H1-3 Histone H1.3, Bos taurus

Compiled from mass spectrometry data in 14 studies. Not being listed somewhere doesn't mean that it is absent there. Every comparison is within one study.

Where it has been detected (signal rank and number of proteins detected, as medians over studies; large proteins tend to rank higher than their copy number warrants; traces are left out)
* MDBK cells (Bos taurus with Caprine alphaherpesvirus 1)	#26 of 3100 (1 study)
* MDBK cells	#35 of 3100 (1 study)
* milk somatic cells	#63 of 1500 (1 study)
* endometrial epithelial cells	#76 of 1700 (1 study)
* myoblasts	#140 of 4800 (1 study)
* blastocyst	#120 of 2300 (1 study)
* oocytes	#91 of 560 (1 study)
* foodcrust	#82 of 230 (1 study)
* rumen wall	#140 of 560 (1 study)
* arcuate nucleus	#880 of 4300 (1 study)
* testis	#1200 of 4400 (1 study)
* cumulus cells	#900 of 2100 (1 study)
* rumen epithelium	#1400 of 3000 (1 study)

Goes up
* TNFα/IL-6/sIL-6R cytokines vs untreated [culture medium of knee articular cartilage explants from 1-2-week-old calves]: 3.5× (n=3)
* mechanical injury vs uninjured [culture medium of knee articular cartilage explants from 1-2-week-old calves]: 2.3× (n=3)
* injury plus cytokines vs untreated [culture medium of knee articular cartilage explants from 1-2-week-old calves]: 8.2× (n=3)
* estrous cycle day >18 vs day 13-17 (regression) [corpus luteum of German Fleckvieh dairy cows]: 3.9× (n=8)

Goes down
* dexamethasone vs untreated [culture medium of knee articular cartilage explants from 1-2-week-old calves]: 4.1× (n=3)
* dexamethasone vs none, both after mechanical injury [culture medium of knee articular cartilage explants from 1-2-week-old calves]: 3.9× (n=3)